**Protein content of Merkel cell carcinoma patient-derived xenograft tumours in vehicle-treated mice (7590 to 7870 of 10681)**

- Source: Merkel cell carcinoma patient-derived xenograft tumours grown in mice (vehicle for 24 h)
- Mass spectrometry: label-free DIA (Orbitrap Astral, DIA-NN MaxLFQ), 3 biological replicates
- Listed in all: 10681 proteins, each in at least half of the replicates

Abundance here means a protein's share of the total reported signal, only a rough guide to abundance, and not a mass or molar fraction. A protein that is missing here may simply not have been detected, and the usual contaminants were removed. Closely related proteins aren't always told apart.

7590. IFT56 – Intraflagellar transport protein 56	6.8 ppm
7591. MGLL – Monoglyceride lipase	6.8 ppm
7592. GALNT18 – Polypeptide N-acetylgalactosaminyltransferase 18	6.8 ppm
7593. NBEAL1 – Neurobeachin-like protein 1	6.7 ppm
7594. MLXIPL – Carbohydrate-responsive element-binding protein	6.7 ppm
7595. INVS – Inversin	6.7 ppm
7596. STMN3 – Stathmin-3	6.7 ppm
7597. ZMYM1 – Zinc finger MYM-type protein 1	6.7 ppm
7598. FBXW4 – F-box/WD repeat-containing protein 4	6.7 ppm
7599. TRAF6 – TNF receptor-associated factor 6	6.7 ppm
7600. CTDNEP1 – CTD nuclear envelope phosphatase 1	6.7 ppm
7601. TMEM132A – Transmembrane protein 132A	6.7 ppm
7602. WDFY4 – WD repeat- and FYVE domain-containing protein 4	6.7 ppm
7603. LMO1 – Rhombotin-1	6.7 ppm
7604. DCLK1 – Serine/threonine-protein kinase DCLK1	6.7 ppm
7605. BDP1 – Transcription factor TFIIIB component B'' homolog	6.7 ppm
7606. SEMA3E – Semaphorin-3E	6.7 ppm
7607. PRELID3B – PRELI domain containing protein 3B	6.7 ppm
7608. VWA2 – von Willebrand factor A domain-containing protein 2	6.7 ppm
7609. GMPR – GMP reductase 1	6.7 ppm
7610. ZBTB48 – Zinc finger and BTB domain-containing protein 48	6.7 ppm
7611. ZNF367 – Zinc finger protein 367	6.7 ppm
7612. RFX7 – DNA-binding protein RFX7	6.7 ppm
7613. NEO1 – Neogenin	6.7 ppm
7614. CARD19 – Caspase recruitment domain-containing protein 19	6.7 ppm
7615. GAS6 – Growth arrest-specific protein 6	6.7 ppm
7616. CTNNAL1 – Alpha-catulin	6.7 ppm
7617. SUPT3H – Transcription initiation protein SPT3 homolog	6.7 ppm
7618. GKAP1 – G kinase-anchoring protein 1	6.7 ppm
7619. TTK – Dual specificity protein kinase TTK	6.7 ppm
7620. BDH2 – Dehydrogenase/reductase SDR family member 6	6.7 ppm
7621. ASAP1 – Arf-GAP with SH3 domain, ANK repeat and PH domain-containing protein 1	6.7 ppm
7622. HEMK2 – Methyltransferase HEMK2	6.7 ppm
7623. PRR14 – Proline-rich protein 14	6.7 ppm
7624. TANK – TRAF family member-associated NF-kappa-B activator	6.7 ppm
7625. MYO1F – Unconventional myosin-If	6.6 ppm
7626. AMPD1 – AMP deaminase 1	6.6 ppm
7627. MT-CYB – Cytochrome b	6.6 ppm
7628. MMP3 – Stromelysin-1	6.6 ppm
7629. ZKSCAN5 – Zinc finger protein with KRAB and SCAN domains 5	6.6 ppm
7630. ARSK – Arylsulfatase K	6.6 ppm
7631. ZNF654 – Zinc finger protein 654	6.6 ppm
7632. BAHCC1 – BAH and coiled-coil domain-containing protein 1	6.6 ppm
7633. ATG2A – Autophagy-related protein 2 homolog A	6.6 ppm
7634. PON3 – Serum paraoxonase/lactonase 3	6.6 ppm
7635. SGCB – Beta-sarcoglycan	6.6 ppm
7636. WHAMM – WASP homolog-associated protein with actin, membranes and microtubules	6.6 ppm
7637. CCDC82 – Coiled-coil domain-containing protein 82	6.6 ppm
7638. HSD3B7 – 3 beta-hydroxysteroid dehydrogenase type 7	6.6 ppm
7639. DNAJC30 – DnaJ homolog subfamily C member 30, mitochondrial	6.6 ppm
7640. PTN – Pleiotrophin	6.6 ppm
7641. PHLDA3 – Pleckstrin homology-like domain family A member 3	6.6 ppm
7642. DNAJC14 – DnaJ homolog subfamily C member 14	6.6 ppm
7643. KCTD7 – BTB/POZ domain-containing protein KCTD7	6.6 ppm
7644. SREBF2 – Sterol regulatory element-binding protein 2	6.6 ppm
7645. ALDH1L1 – Cytosolic 10-formyltetrahydrofolate dehydrogenase	6.6 ppm
7646. SCNM1 – Sodium channel modifier 1	6.6 ppm
7647. PDGFRB – Platelet-derived growth factor receptor beta	6.6 ppm
7648. BORCS5 – BLOC-1-related complex subunit 5	6.6 ppm
7649. DOP1A – Protein DOP1A	6.6 ppm
7650. GLRX – Glutaredoxin-1	6.6 ppm
7651. KLHDC2 – Kelch domain-containing protein 2	6.6 ppm
7652. ALKBH3 – Alpha-ketoglutarate-dependent dioxygenase alkB homolog 3	6.6 ppm
7653. ENPEP – Glutamyl aminopeptidase	6.6 ppm
7654. TMEM248 – Transmembrane protein 248	6.5 ppm
7655. NTAN1 – Protein N-terminal asparagine amidohydrolase	6.5 ppm
7656. SULF2 – Extracellular sulfatase Sulf-2	6.5 ppm
7657. ZMAT5 – Zinc finger matrin-type protein 5	6.5 ppm
7658. IFIH1 – Interferon-induced helicase C domain-containing protein 1	6.5 ppm
7659. MCEE – Methylmalonyl-CoA epimerase, mitochondrial	6.5 ppm
7660. POLR3G – DNA-directed RNA polymerase III subunit RPC7	6.5 ppm
7661. TNIP1 – TNFAIP3-interacting protein 1	6.5 ppm
7662. BET1 – BET1 homolog	6.5 ppm
7663. ZDHHC23 – Palmitoyltransferase ZDHHC23	6.5 ppm
7664. KCNH8 – Voltage-gated delayed rectifier potassium channel KCNH8	6.5 ppm
7665. ZNF780A – Zinc finger protein 780A	6.5 ppm
7666. ARHGEF3 – Rho guanine nucleotide exchange factor 3	6.5 ppm
7667. GALNT3 – Polypeptide N-acetylgalactosaminyltransferase 3	6.5 ppm
7668. SPARCL1 – SPARC-like protein 1	6.5 ppm
7669. PDE3A – cGMP-inhibited 3',5'-cyclic phosphodiesterase 3A	6.5 ppm
7670. ACD – Adrenocortical dysplasia protein homolog	6.5 ppm
7671. ZFAND2B – AN1-type zinc finger protein 2B	6.5 ppm
7672. AIFM2 – Ferroptosis suppressor protein 1	6.5 ppm
7673. ATP2A1 – Sarcoplasmic/endoplasmic reticulum calcium ATPase 1	6.5 ppm
7674. VPS54 – Vacuolar protein sorting-associated protein 54	6.5 ppm
7675. PTPRJ – Receptor-type tyrosine-protein phosphatase eta	6.5 ppm
7676. THSD7A – Thrombospondin type-1 domain-containing protein 7A	6.5 ppm
7677. KLHL26 – Kelch-like protein 26	6.5 ppm
7678. ZNF266 – Zinc finger protein 266	6.5 ppm
7679. SERGEF – Secretion-regulating guanine nucleotide exchange factor	6.5 ppm
7680. DESI1 – Desumoylating isopeptidase 1	6.5 ppm
7681. HCK – Tyrosine-protein kinase HCK	6.5 ppm
7682. PRAG1 – Inactive tyrosine-protein kinase PRAG1	6.5 ppm
7683. ALOX5 – Polyunsaturated fatty acid 5-lipoxygenase	6.5 ppm
7684. ZNF567 – Zinc finger protein 567	6.5 ppm
7685. ATRNL1 – Attractin-like protein 1	6.5 ppm
7686. CDR2L – Cerebellar degeneration-related protein 2-like	6.5 ppm
7687. ZNF286A – Zinc finger protein 286A	6.5 ppm
7688. SERPINB9 – Serpin B9	6.5 ppm
7689. BMAL1 – Basic helix-loop-helix ARNT-like protein 1	6.5 ppm
7690. ZMYND11 – Zinc finger MYND domain-containing protein 11	6.4 ppm
7691. HMGXB4 – HMG domain-containing protein 4	6.4 ppm
7692. MCF2 – Proto-oncogene DBL	6.4 ppm
7693. KIF19 – Kinesin-like protein KIF19	6.4 ppm
7694. EPHX4 – Epoxide hydrolase 4	6.4 ppm
7695. CEP290 – Centrosomal protein of 290 kDa	6.4 ppm
7696. CXorf38 – Uncharacterized protein CXorf38	6.4 ppm
7697. DGKE – Diacylglycerol kinase epsilon	6.4 ppm
7698. IKZF5 – Zinc finger protein Pegasus	6.4 ppm
7699. PPTC7 – Protein phosphatase PTC7 homolog	6.4 ppm
7700. TRMT61B – tRNA (adenine(58)-N(1))-methyltransferase, mitochondrial	6.4 ppm
7701. DNAJB4 – DnaJ homolog subfamily B member 4	6.4 ppm
7702. PDE7A – High affinity 3',5'-cyclic-AMP phosphodiesterase 7A	6.4 ppm
7703. LCORL – Ligand-dependent nuclear receptor corepressor-like protein	6.4 ppm
7704. EMILIN1 – EMILIN-1	6.4 ppm
7705. ZNF875 – Zinc finger protein 875	6.4 ppm
7706. ZNF107 – Zinc finger protein 107	6.4 ppm
7707. TTC27 – Tetratricopeptide repeat protein 27	6.4 ppm
7708. ZNF337 – Zinc finger protein 337	6.4 ppm
7709. CTDSPL – CTD small phosphatase-like protein	6.4 ppm
7710. PDE1C – Dual specificity calcium/calmodulin-dependent 3',5'-cyclic nucleotide phosphodiesterase 1C	6.4 ppm
7711. APLP1 – Amyloid beta precursor like protein 1	6.4 ppm
7712. ZDHHC3 – Palmitoyltransferase ZDHHC3	6.4 ppm
7713. SASH1 – SAM and SH3 domain-containing protein 1	6.4 ppm
7714. CARF – Calcium-responsive transcription factor	6.4 ppm
7715. RBAK – RB-associated KRAB zinc finger protein	6.4 ppm
7716. SIRPA – Tyrosine-protein phosphatase non-receptor type substrate 1	6.4 ppm
7717. UBE2J1 – Ubiquitin-conjugating enzyme E2 J1	6.4 ppm
7718. GPSM2 – G-protein-signaling modulator 2	6.4 ppm
7719. GPATCH4 – G patch domain-containing protein 4	6.4 ppm
7720. NR2C1 – Nuclear receptor subfamily 2 group C member 1	6.4 ppm
7721. FKBPL – FK506-binding protein-like	6.4 ppm
7722. FAM98C – Protein FAM98C	6.4 ppm
7723. TP53BP2 – Apoptosis-stimulating of p53 protein 2	6.4 ppm
7724. LDAH – Lipid droplet-associated hydrolase	6.4 ppm
7725. MICU1 – Calcium uptake protein 1, mitochondrial	6.3 ppm
7726. ZSCAN25 – Zinc finger and SCAN domain-containing protein 25	6.3 ppm
7727. FZD7 – Frizzled-7	6.3 ppm
7728. ZNF180 – Zinc finger protein 180	6.3 ppm
7729. ZFYVE21 – Zinc finger FYVE domain-containing protein 21	6.3 ppm
7730. ERICH1 – Glutamate-rich protein 1	6.3 ppm
7731. CEP78 – Centrosomal protein of 78 kDa	6.3 ppm
7732. DMWD – Dystrophia myotonica WD repeat-containing protein	6.3 ppm
7733. CDPF1 – Cysteine-rich DPF motif domain-containing protein 1	6.3 ppm
7734. MSL3B – MSL complex subunit 3B	6.3 ppm
7735. MYO9A – Unconventional myosin-IXa	6.3 ppm
7736. FAH – Fumarylacetoacetase	6.3 ppm
7737. SLC38A10 – Solute carrier family 38 member 10	6.3 ppm
7738. CTNNBIP1 – Beta-catenin-interacting protein 1	6.3 ppm
7739. KIAA0513 – Uncharacterized protein KIAA0513	6.3 ppm
7740. NPY – Pro-neuropeptide Y	6.3 ppm
7741. ZER1 – Protein zer-1 homolog	6.3 ppm
7742. FGD4 – FYVE, RhoGEF and PH domain-containing protein 4	6.3 ppm
7743. RABL2B – Rab-like protein 2B	6.3 ppm
7744. BRME1 – Break repair meiotic recombinase recruitment factor 1	6.3 ppm
7745. MKRN3 – E3 ubiquitin-protein ligase makorin-3	6.3 ppm
7746. LZTS3 – Leucine zipper putative tumor suppressor 3	6.3 ppm
7747. HMBOX1 – Homeobox-containing protein 1	6.3 ppm
7748. UBE3B – Ubiquitin-protein ligase E3B	6.3 ppm
7749. TMEM62 – Transmembrane protein 62	6.3 ppm
7750. ZNF16 – Zinc finger protein 16	6.3 ppm
7751. PIAS3 – E3 SUMO-protein ligase PIAS3	6.3 ppm
7752. HABP2 – Factor VII-activating protease	6.3 ppm
7753. ZNF841 – Zinc finger protein 841	6.3 ppm
7754. TSHZ3 – Teashirt homolog 3	6.3 ppm
7755. ARHGEF5 – Rho guanine nucleotide exchange factor 5	6.3 ppm
7756. OSCP1 – Protein OSCP1	6.3 ppm
7757. ASTE1 – Single-strand DNA endonuclease ASTE1	6.3 ppm
7758. CUX2 – Homeobox protein cut-like 2	6.3 ppm
7759. PYGM – Glycogen phosphorylase, muscle form	6.3 ppm
7760. APOL4 – Apolipoprotein L4	6.3 ppm
7761. KATNAL1 – Katanin p60 ATPase-containing subunit A-like 1	6.3 ppm
7762. HOOK2 – Protein Hook homolog 2	6.3 ppm
7763. PGBD5 – PiggyBac transposable element-derived protein 5	6.2 ppm
7764. EXTL3 – Exostosin-like 3	6.2 ppm
7765. RSL24D1 – Probable ribosome biogenesis protein RLP24	6.2 ppm
7766. PET100 – Protein PET100 homolog, mitochondrial	6.2 ppm
7767. ATRIP – ATR-interacting protein	6.2 ppm
7768. DTNA – Dystrobrevin alpha	6.2 ppm
7769. TAP2 – Antigen peptide transporter 2	6.2 ppm
7770. ART5 – Ecto-ADP-ribosyltransferase 5	6.2 ppm
7771. E2F1 – Transcription factor E2F1	6.2 ppm
7772. KIFAP3 – Kinesin-associated protein 3	6.2 ppm
7773. CCDC186 – Coiled-coil domain-containing protein 186	6.2 ppm
7774. SMTN – Smoothelin	6.2 ppm
7775. ZNF497 – Zinc finger protein 497	6.2 ppm
7776. PPP1R12B – Protein phosphatase 1 regulatory subunit 12B	6.2 ppm
7777. TBC1D20 – TBC1 domain family member 20	6.2 ppm
7778. ARHGAP45 – Rho GTPase-activating protein 45	6.2 ppm
7779. ZNF749 – Zinc finger protein 749	6.2 ppm
7780. MPHOSPH9 – M-phase phosphoprotein 9	6.2 ppm
7781. DISP2 – Protein dispatched homolog 2	6.2 ppm
7782. PDE1A – Dual specificity calcium/calmodulin-dependent 3',5'-cyclic nucleotide phosphodiesterase 1A	6.2 ppm
7783. RASA4 – Ras GTPase-activating protein 4	6.2 ppm
7784. GAREM1 – GRB2-associated and regulator of MAPK protein 1	6.2 ppm
7785. NDUFA1 – NADH dehydrogenase [ubiquinone] 1 alpha subcomplex subunit 1	6.2 ppm
7786. ZNF784 – Zinc finger protein 784	6.2 ppm
7787. FAM110A – Protein FAM110A	6.2 ppm
7788. DONSON – Protein downstream neighbor of Son	6.2 ppm
7789. ELL3 – RNA polymerase II elongation factor ELL3	6.2 ppm
7790. LMOD1 – Leiomodin-1	6.2 ppm
7791. EHBP1L1 – EH domain-binding protein 1-like protein 1	6.2 ppm
7792. FAM156A – Protein FAM156A/FAM156B	6.2 ppm
7793. CYB561 – Transmembrane ascorbate-dependent reductase CYB561	6.2 ppm
7794. EML6 – Echinoderm microtubule-associated protein-like 6	6.2 ppm
7795. NFKBIB – NF-kappa-B inhibitor beta	6.2 ppm
7796. ARHGAP6 – Rho GTPase-activating protein 6	6.2 ppm
7797. ZNF256 – Zinc finger protein 256	6.2 ppm
7798. TTC39C – Tetratricopeptide repeat protein 39C	6.2 ppm
7799. SNAPC4 – snRNA-activating protein complex subunit 4	6.2 ppm
7800. C1orf50 – Uncharacterized protein C1orf50	6.2 ppm
7801. L3HYPDH – Trans-3-hydroxy-L-proline dehydratase	6.2 ppm
7802. PLEKHA2 – Pleckstrin homology domain-containing family A member 2	6.2 ppm
7803. ICOSLG – ICOS ligand	6.1 ppm
7804. CHN2 – Beta-chimaerin	6.1 ppm
7805. SLC25A30 – Kidney mitochondrial carrier protein 1	6.1 ppm
7806. ZNF195 – Zinc finger protein 195	6.1 ppm
7807. SLITRK5 – SLIT and NTRK-like protein 5	6.1 ppm
7808. ACACB – Acetyl-CoA carboxylase 2	6.1 ppm
7809. DPP4 – Dipeptidyl peptidase 4	6.1 ppm
7810. SNRNP48 – U11/U12 small nuclear ribonucleoprotein 48 kDa protein	6.1 ppm
7811. BTG3 – Protein BTG3	6.1 ppm
7812. TRIM3 – Tripartite motif-containing protein 3	6.1 ppm
7813. SMG5 – Nonsense-mediated mRNA decay factor SMG5	6.1 ppm
7814. CDKN1A – Cyclin-dependent kinase inhibitor 1	6.1 ppm
7815. CNTNAP1 – Contactin-associated protein 1	6.1 ppm
7816. PPIP5K1 – Inositol hexakisphosphate and diphosphoinositol-pentakisphosphate kinase 1	6.1 ppm
7817. CCNL1 – Cyclin-L1	6.1 ppm
7818. PDE1B – Dual specificity calcium/calmodulin-dependent 3',5'-cyclic nucleotide phosphodiesterase 1B	6.1 ppm
7819. CEP350 – Centrosome-associated protein 350	6.1 ppm
7820. ADAT3 – Probable inactive tRNA-specific adenosine deaminase-like protein 3	6.1 ppm
7821. AGTRAP – Type-1 angiotensin II receptor-associated protein	6.1 ppm
7822. ARHGEF10L – Rho guanine nucleotide exchange factor 10-like protein	6.1 ppm
7823. ADGRL1 – Adhesion G protein-coupled receptor L1	6.1 ppm
7824. BAG3 – BAG family molecular chaperone regulator 3	6.1 ppm
7825. KIDINS220 – Kinase D-interacting substrate of 220 kDa	6.1 ppm
7826. PISD – Phosphatidylserine decarboxylase proenzyme, mitochondrial	6.1 ppm
7827. SLC9A6 – Sodium/hydrogen exchanger 6	6.1 ppm
7828. ABLIM1 – Actin-binding LIM protein 1	6.1 ppm
7829. PTPRZ1 – Receptor-type tyrosine-protein phosphatase zeta	6.1 ppm
7830. AMMECR1L – AMMECR1-like protein	6 ppm
7831. CENPK – Centromere protein K	6 ppm
7832. COQ10B – Coenzyme Q-binding protein COQ10 homolog B, mitochondrial	6 ppm
7833. SLC2A13 – Proton myo-inositol cotransporter	6 ppm
7834. DNAJC25 – DnaJ homolog subfamily C member 25	6 ppm
7835. KIAA1958 – Uncharacterized protein KIAA1958	6 ppm
7836. ISLR – Immunoglobulin superfamily containing leucine-rich repeat protein	6 ppm
7837. PRRX1 – Paired mesoderm homeobox protein 1	6 ppm
7838. TP53 – Cellular tumor antigen p53	6 ppm
7839. UTY – Histone demethylase UTY	6 ppm
7840. OIP5 – Protein Mis18-beta	6 ppm
7841. SPATA33 – Spermatogenesis-associated protein 33	6 ppm
7842. PIGN – GPI ethanolamine phosphate transferase 1	6 ppm
7843. PLEKHH3 – Pleckstrin homology domain-containing family H member 3	6 ppm
7844. SOX12 – Transcription factor SOX-12	6 ppm
7845. FURIN – Furin	6 ppm
7846. LYNX1 – Ly-6/neurotoxin-like protein 1	6 ppm
7847. TUBE1 – Tubulin epsilon chain	6 ppm
7848. OGFOD2 – 2-oxoglutarate and iron-dependent oxygenase domain-containing protein 2	6 ppm
7849. PRKG2 – cGMP-dependent protein kinase 2	6 ppm
7850. ZNF274 – Neurotrophin receptor-interacting factor homolog	6 ppm
7851. TUT7 – Terminal uridylyltransferase 7	6 ppm
7852. SPC25 – Kinetochore protein Spc25	6 ppm
7853. SSH2 – Protein phosphatase Slingshot homolog 2	6 ppm
7854. CDH11 – Cadherin-11	6 ppm
7855. ST3GAL2 – CMP-N-acetylneuraminate-beta-galactosamide-alpha-2,3-sialyltransferase 2	6 ppm
7856. LYST – Lysosomal-trafficking regulator	6 ppm
7857. STXBP4 – Syntaxin-binding protein 4	6 ppm
7858. SBK2 – Serine/threonine-protein kinase SBK2	6 ppm
7859. NIPSNAP3B – Protein NipSnap homolog 3B	6 ppm
7860. SOWAHA – Ankyrin repeat domain-containing protein SOWAHA	6 ppm
7861. FGD6 – FYVE, RhoGEF and PH domain-containing protein 6	6 ppm
7862. CEP43 – Centrosomal protein 43	6 ppm
7863. HPS4 – BLOC-3 complex member HPS4	6 ppm
7864. MUC16 – Mucin-16	6 ppm
7865. KCNB2 – Potassium voltage-gated channel subfamily B member 2	6 ppm
7866. ABCA3 – Phospholipid-transporting ATPase ABCA3	6 ppm
7867. RB1CC1 – RB1-inducible coiled-coil protein 1	6 ppm
7868. RRAS – Ras-related protein R-Ras	6 ppm
7869. ZNF136 – Zinc finger protein 136	6 ppm
7870. PACSIN1 – Protein kinase C and casein kinase substrate in neurons protein 1	6 ppm